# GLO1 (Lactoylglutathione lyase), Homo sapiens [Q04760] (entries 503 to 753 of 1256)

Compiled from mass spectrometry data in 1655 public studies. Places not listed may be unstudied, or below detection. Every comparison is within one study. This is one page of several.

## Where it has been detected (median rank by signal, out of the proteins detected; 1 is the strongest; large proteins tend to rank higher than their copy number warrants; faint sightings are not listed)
- MRC-5 cells  rank 570 of 3500 (3 studies, 480 to 710)
- SW1463 cells  rank 890 of 8600 (1 study)
- induced hepatocytes  rank 730 of 5900 (1 study)
- ovarian tumor  rank 820 of 7300 (3 studies, 200 to 920)
- UPMM2 cells  rank 520 of 3000 (1 study)
- testicular peritubular cells  rank 490 of 2600 (2 studies, 470 to 510)
- muscle-tendon tissue  rank 530 of 3000 (1 study)
- WM-266-4 cells  rank 480 of 2500 (1 study)
- iPSC-derived cardiomyocytes  rank 660 of 4600 (8 studies, middle half 510 to 960)
- myotubes  rank 490 of 2500 (3 studies, 370 to 1400)
- naive B cells  rank 560 of 3300 (2 studies, 400 to 720)
- mural thrombus  rank 410 of 1700 (1 study)
- SCaBER cells  rank 720 of 5400 (1 study)
- DKFZ-BT66 cells  rank 740 of 5700 (1 study)
- peripheral blood leukemia cells  rank 730 of 5600 (3 studies, 710 to 800)
- kidney  rank 530 of 3000 (9 studies, middle half 420 to 1200)
- SK-N-SH cells (Homo sapiens with Severe acute respiratory syndrome coronavirus 2)  rank 670 of 4600 (1 study)
- trigeminal ganglion  rank 470 of 2300 (1 study)
- cardiac microtissue  rank 560 of 3300 (1 study)
- OCI-Ly1 cells  rank 880 of 7900 (1 study)
- glioblastoma  rank 580 of 3400 (8 studies, middle half 290 to 930)
- HFFF-TERT fibroblasts (Homo sapiens with Vaccinia virus)  rank 820 of 6900 (2 studies, 500 to 1100)
- CD8+ T cells  rank 480 of 2400 (4 studies, 170 to 1200)
- pancreatic cancer cells  rank 780 of 6300 (3 studies, 320 to 1900)
- iPSC-derived neural stem cells (Homo sapiens with Zika virus)  rank 380 of 1500 (1 study)
- nasal secretions  rank 370 of 1400 (1 study)
- tear fluid and conjunctival cells  rank 330 of 1100 (1 study)
- HFFF-TERT fibroblasts  rank 830 of 6900 (2 studies, 440 to 1200)
- MUTZ-3 cells  rank 650 of 4200 (1 study)
- visceral adipose tissue  rank 480 of 2300 (3 studies, 240 to 600)
- H1975 cells  rank 550 of 3000 (1 study)
- SW480 cells  rank 810 of 6500 (9 studies, middle half 610 to 1000)
- Caki-1 cells  rank 470 of 2200 (3 studies, 320 to 490)
- HPAC cells  rank 490 of 2400 (3 studies, 410 to 940)
- NLF cells  rank 600 of 3600 (1 study)
- monocyte-derived mature dendritic cells (Homo sapiens with Human alphaherpesvirus 1)  rank 630 of 3900 (1 study)
- temporal lobe  rank 620 of 3800 (1 study)
- CA1 region of hippocampus  rank 740 of 5300 (1 study)
- adipocytes  rank 620 of 3700 (2 studies, 200 to 1000)
- follicular fluid  rank 320 of 980 (1 study)
- HBEC3-KT cells  rank 700 of 4600 (1 study)
- HFFF2 cells  rank 840 of 6700 (1 study)
- HFF-1 cells (Homo sapiens with Monkeypox virus)  rank 560 of 3000 (1 study)
- NCI-H292 cells  rank 460 of 2000 (1 study)
- SGBS preadipocytes  rank 520 of 2600 (1 study)
- oral squamous cell carcinoma  rank 700 of 4600 (1 study)
- skin-derived mast cells  rank 660 of 4100 (1 study)
- cerebellum  rank 630 of 3700 (5 studies, 420 to 1700)
- platelets  rank 590 of 3300 (6 studies, 390 to 740)
- A-498 cells  rank 760 of 5300 (2 studies, 630 to 880)
- kidney tubulointerstitium  rank 850 of 6800 (1 study)
- perirhinal cortex  rank 730 of 4900 (1 study)
- right atrial appendage  rank 650 of 3900 (1 study)
- 786-O cells  rank 420 of 1600 (3 studies, 22 to 480)
- EA.hy926 cells  rank 920 of 7900 (2 studies, 780 to 1100)
- MOLT-16 cells  rank 600 of 3400 (1 study)
- SNU-C5 cells (Homo sapiens with Escherichia coli)  rank 1000 of 9100 (1 study)
- SNU-C5 cells  rank 940 of 8000 (1 study)
- diffuse intrinsic pontine glioma cells  rank 540 of 2600 (1 study)
- amnion  rank 480 of 2100 (1 study)
- mesenchymal stem cells  rank 830 of 6300 (3 studies, 600 to 1800)
- OMM2.3 cells  rank 600 of 3300 (1 study)
- A549 cells  rank 830 of 6200 (31 studies, middle half 640 to 1000)
- C1R cells  rank 500 of 2200 (1 study)
- foreskin fibroblasts  rank 580 of 3000 (3 studies, 530 to 1800)
- epiretinal membrane  rank 360 of 1200 (1 study)
- Huh7 cells (Homo sapiens with Zika virus)  rank 450 of 1800 (1 study)
- H4 cells  rank 760 of 5100 (1 study)
- nasal mucosa  rank 520 of 2400 (2 studies, 380 to 660)
- HK-2 cells  rank 720 of 4600 (2 studies, 640 to 800)
- Huh7 cells (Homo sapiens with Severe acute respiratory syndrome coronavirus 2)  rank 810 of 5900 (2 studies, 780 to 840)
- skin fibroblasts  rank 680 of 4100 (6 studies, 100 to 1800)
- iPSC-derived macrophages  rank 720 of 4500 (4 studies, 460 to 960)
- vertebral bone marrow  rank 300 of 760 (1 study)
- cervical squamous cell carcinoma cells  rank 850 of 6300 (1 study)
- PC-3 and PC-3M cells  rank 550 of 2600 (1 study)
- liver spheroids  rank 840 of 5900 (1 study)
- Panc 10.05 cells  rank 800 of 5500 (1 study)
- pancreas  rank 650 of 3600 (6 studies, 200 to 700)
- MDA-MB-468 cells  rank 820 of 5600 (5 studies, 600 to 1200)
- myoblasts  rank 570 of 2700 (2 studies, 440 to 690)
- meibomian gland carcinoma cells  rank 670 of 3800 (1 study)
- mesangial cells  rank 910 of 6800 (1 study)
- MEL202 R625G-DEG cells  rank 980 of 7900 (1 study)
- BT12 cells  rank 540 of 2400 (1 study)
- drain fluid  rank 420 of 1500 (1 study)
- bone marrow mesenchymal stromal cells  rank 770 of 4800 (2 studies, 620 to 920)
- colon  rank 730 of 4300 (8 studies, middle half 590 to 960)
- Flp-In T-REx 293 cells  rank 1000 of 8300 (1 study)
- Patu-T cells  rank 580 of 2800 (1 study)
- SQ20B cells  rank 630 of 3200 (1 study)
- PSN1 cells  rank 1100 of 8900 (1 study)
- SK-MEL-239 cells  rank 770 of 4700 (1 study)
- HaCaT cells  rank 560 of 2500 (9 studies, middle half 440 to 770)
- ovarian carcinoma  rank 740 of 4400 (1 study)
- breast tumor  rank 680 of 3700 (8 studies, middle half 460 to 910)
- T cells  rank 650 of 3300 (6 studies, 230 to 1200)
- conventional CD4+ T cells  rank 620 of 3000 (1 study)
- A1847 cells  rank 750 of 4400 (1 study)
- dermis  rank 570 of 2500 (2 studies, 390 to 750)
- synovial membrane  rank 950 of 7000 (1 study)
- internal thoracic artery endothelial cells  rank 620 of 3000 (1 study)
- H292 cells  rank 470 of 1700 (1 study)
- TEX cells  rank 940 of 6800 (1 study)
- monocyte-derived mature dendritic cells (Homo sapiens with Human alphaherpesvirus 2)  rank 720 of 3900 (1 study)
- A673 cells  rank 880 of 5900 (2 studies, 660 to 1100)
- thymus  rank 640 of 3100 (1 study)
- imBMEP-A cells  rank 680 of 3500 (1 study)
- gastric tumor stroma  rank 450 of 1500 (1 study)
- KM12SM cells  rank 940 of 6700 (1 study)
- UM-UC-3 cells  rank 740 of 4100 (2 studies, 430 to 1100)
- colon mucosa  rank 710 of 3700 (4 studies, 470 to 1600)
- HPAF-II cells  rank 600 of 2700 (3 studies, 240 to 790)
- CD3+ T cells  rank 650 of 3100 (1 study)
- RPTEC/TERT1 cells  rank 670 of 3300 (2 studies, 500 to 850)
- SK-N-SH cells (Homo sapiens with Japanese encephalitis virus)  rank 660 of 3200 (1 study)
- temporal artery  rank 760 of 4200 (1 study)
- myoblasts (Homo sapiens with Zika virus)  rank 670 of 3300 (1 study)
- CuFi-5 cells  rank 710 of 3700 (1 study)
- breast  rank 560 of 2300 (6 studies, 280 to 940)
- RKO cells  rank 860 of 5200 (9 studies, middle half 460 to 1800)
- bone marrow  rank 730 of 3800 (2 studies, 660 to 810)
- monocyte-derived macrophages  rank 740 of 3900 (10 studies, middle half 590 to 990)
- SNU-387 cells  rank 950 of 6300 (2 studies, 230 to 1700)
- gingival crevicular fluid  rank 360 of 880 (1 study)
- ovarian clear cell carcinoma cells  rank 940 of 6100 (1 study)
- HFE cells  rank 490 of 1700 (1 study)
- Burkitt lymphoma tumor  rank 840 of 4900 (1 study)
- ascending colon  rank 570 of 2300 (1 study)
- endothelial cells  rank 620 of 2700 (2 studies, 170 to 1100)
- differentiated SH-SY5Y cells  rank 440 of 1300 (1 study)
- CD8+ CAR-T cells  rank 970 of 6400 (1 study)
- OE19 cells  rank 700 of 3200 (1 study)
- SK-N-SH cells (Homo sapiens with West Nile virus)  rank 690 of 3200 (1 study)
- kidney cortex  rank 830 of 4600 (2 studies, 610 to 1100)
- NCI-H1650 cells  rank 710 of 3300 (1 study)
- kidney tubular epithelial cells  rank 1200 of 9200 (1 study)
- H1944 cells  rank 630 of 2700 (1 study)
- C3A cells  rank 720 of 3400 (1 study)
- OCI-AML5 cells  rank 940 of 5900 (1 study)
- thyroid  rank 540 of 1900 (3 studies, 510 to 980)
- lung tumor  rank 850 of 4700 (5 studies, 740 to 2200)
- bronchoalveolar lavage fluid  rank 540 of 1900 (4 studies, 420 to 2400)
- glioblastoma tumor  rank 690 of 3100 (1 study)
- glomeruli  rank 500 of 1600 (3 studies, 300 to 650)
- lens  rank 370 of 880 (2 studies, 300 to 440)
- epidermis  rank 570 of 2100 (4 studies, 320 to 750)
- adipose-derived stem cells  rank 690 of 3100 (1 study)
- iPSC-derived endothelial cells  rank 1000 of 6700 (1 study)
- heart left ventricle  rank 700 of 3100 (5 studies, 280 to 820)
- NUGC cells  rank 600 of 2200 (1 study)
- CD34+ bone marrow cells  rank 810 of 4100 (1 study)
- KMS-34 cells  rank 860 of 4700 (1 study)
- saliva  rank 390 of 970 (4 studies, 270 to 650)
- SD-1 cells  rank 960 of 5700 (1 study)
- cytotrophoblast progenitor cells  rank 680 of 2900 (1 study)
- bladder cancer cell lines  rank 880 of 4900 (1 study)
- NCI-H1568 cells  rank 1100 of 7200 (1 study)
- gingiva  rank 480 of 1400 (1 study)
- skeletal muscle myotubes  rank 740 of 3400 (2 studies, 540 to 950)
- T-ALL cells  rank 880 of 4800 (2 studies, 310 to 1500)
- GSC456 glioblastoma stem cells  rank 1100 of 7000 (1 study)
- SK-N-SH cells  rank 740 of 3300 (1 study)
- CD4+ T cells  rank 920 of 5200 (4 studies, 570 to 2800)
- Huh7 cells (Homo sapiens with SARS coronavirus)  rank 1000 of 6500 (1 study)
- HFFF-TERT fibroblasts (Homo sapiens with Human betaherpesvirus 5)  rank 1100 of 7000 (2 studies, 730 to 1400)
- cerebrospinal fluid  rank 510 of 1600 (3 studies, 470 to 1100)
- MCF7-TR cells  rank 730 of 3100 (1 study)
- 3D bone model  rank 750 of 3300 (1 study)
- dermal lymphatic endothelial cells  rank 890 of 4600 (1 study)
- mature monocyte-derived dendritic cells (Homo sapiens with human herpesvirus 2)  rank 810 of 3800 (1 study)
- HCC827 cells  rank 880 of 4500 (2 studies, 580 to 1200)
- Tig120 fibroblasts  rank 770 of 3500 (1 study)
- brown adipocytes  rank 720 of 3100 (1 study)
- luminal progenitor cells  rank 1000 of 5800 (1 study)
- coronary artery  rank 390 of 880 (1 study)
- BT-20 cells  rank 1000 of 6000 (2 studies, 350 to 1700)
- inner limiting membrane  rank 340 of 670 (1 study)
- patient-derived tumoroids  rank 1100 of 6600 (1 study)
- bone marrow stromal cells  rank 700 of 2800 (2 studies, 650 to 760)
- glomerulus  rank 570 of 1800 (5 studies, 440 to 750)
- PEO1 cells  rank 1100 of 6300 (1 study)
- surgical drain fluid  rank 550 of 1700 (1 study)
- H460 cells  rank 920 of 4800 (2 studies, 910 to 930)
- U-87 MG cells  rank 960 of 5200 (4 studies, 550 to 1000)
- LS174T cells  rank 920 of 4700 (2 studies, 430 to 1400)
- hepatocyte spheroids  rank 760 of 3200 (3 studies, 420 to 760)
- occipital artery  rank 870 of 4200 (1 study)
- A549 cells (Homo sapiens with Severe acute respiratory syndrome coronavirus 2)  rank 860 of 4100 (4 studies, 400 to 1200)
- SUIT-2.028 cells  rank 560 of 1700 (1 study)
- lung airway cells  rank 520 of 1500 (1 study)
- trophectoderm stem cells  rank 750 of 3000 (1 study)
- nucleus pulposus  rank 400 of 830 (1 study)
- cortical plate  rank 700 of 2600 (1 study)
- duodenum  rank 530 of 1500 (1 study)
- iPSC-derived cardiac cells  rank 1100 of 6800 (1 study)
- SW620 cells  rank 980 of 5000 (6 studies, 590 to 1400)
- menstrual blood-derived mesenchymal stem cells  rank 500 of 1300 (1 study)
- endometrial stromal cells  rank 500 of 1300 (1 study)
- KG-1a cells  rank 1100 of 6000 (1 study)
- peripheral nerve  rank 300 of 450 (1 study)
- peripheral blood mononuclear cells  rank 1100 of 5900 (5 studies, 490 to 3500)
- iPSC-derived astrocytes  rank 1200 of 6800 (4 studies, 340 to 1800)
- seminal vesicle  rank 600 of 1800 (1 study)
- HSMM-C3 cells  rank 900 of 4100 (1 study)
- carotid atherosclerotic plaque  rank 780 of 3000 (2 studies, 650 to 910)
- bone marrow mesenchymal stem cells  rank 890 of 4000 (3 studies, 760 to 3000)
- regulatory T cells  rank 800 of 3100 (1 study)
- OSU-CLL cells  rank 420 of 840 (1 study)
- valve interstitial cells  rank 1300 of 7600 (1 study)
- iPSC-derived neural cells  rank 1300 of 8300 (1 study)
- embryoid bodies  rank 1200 of 7200 (1 study)
- HCC38 cells  rank 450 of 960 (1 study)
- blood  rank 450 of 950 (3 studies, 230 to 490)
- melanoma tumor  rank 760 of 2700 (1 study)
- LS1034 cells  rank 1300 of 7900 (1 study)
- wound fluid  rank 400 of 750 (1 study)
- Hs 766T cells  rank 720 of 2400 (2 studies, 710 to 730)
- HepAD38 cells  rank 980 of 4400 (1 study)
- HCA2 fibroblasts  rank 660 of 2000 (1 study)
- pancreatic neuroendocrine neoplasm  rank 1200 of 7000 (1 study)
- skeletal muscle organoids  rank 450 of 920 (1 study)
- astrocytes (Homo sapiens with Severe acute respiratory syndrome coronavirus 2)  rank 1100 of 5600 (1 study)
- spleen  rank 850 of 3200 (1 study)
- epithelial cells  rank 800 of 2900 (1 study)
- renal proximal tubular epithelial cells (Homo sapiens with BK polyomavirus)  rank 1300 of 7500 (1 study)
- pancreatic β-like cell spheroids  rank 730 of 2400 (1 study)
- HEK293T cells (Homo sapiens with Human immunodeficiency virus 2)  rank 430 of 820 (1 study)
- sonicate fluid  rank 650 of 1900 (2 studies, 450 to 860)
- SF188 cells  rank 800 of 2800 (1 study)
- SCC61 cells  rank 870 of 3300 (1 study)
- breast lobules  rank 460 of 900 (1 study)
- blood platelets  rank 670 of 1900 (3 studies, 570 to 1100)
- renal proximal tubular epithelial cells  rank 1300 of 7500 (1 study)
- uterine fluid  rank 750 of 2400 (1 study)
- circulating osteoprogenitor cells  rank 820 of 2900 (1 study)
- RT-112 cells  rank 780 of 2600 (2 studies, 520 to 1000)
- Hep3B2.1-7 cells  rank 1200 of 6600 (1 study)
- tonsil  rank 920 of 3600 (2 studies, 620 to 1200)
- ARPE-19 cells  rank 1300 of 6600 (2 studies, 380 to 2100)
- KYSE-270 cells  rank 1400 of 8300 (1 study)
- KBM-7 cells  rank 1300 of 7500 (1 study)
- Capan-2 cells  rank 760 of 2400 (3 studies, 700 to 860)
- Huh7 cells (Homo sapiens with Poliovirus)  rank 660 of 1800 (1 study)
- fibroblasts  rank 1200 of 5700 (6 studies, 510 to 1600)
- BxPC-3 cells  rank 900 of 3300 (3 studies, 260 to 950)
- dermal microvascular endothelial cells  rank 1300 of 6700 (2 studies, 370 to 2200)
- esophageal epithelium  rank 790 of 2500 (1 study)
- thoracic aorta  rank 1300 of 6800 (1 study)
- Huh7 cells (Homo sapiens with Dengue virus)  rank 670 of 1800 (1 study)
- NALM-6 cells  rank 1400 of 8100 (1 study)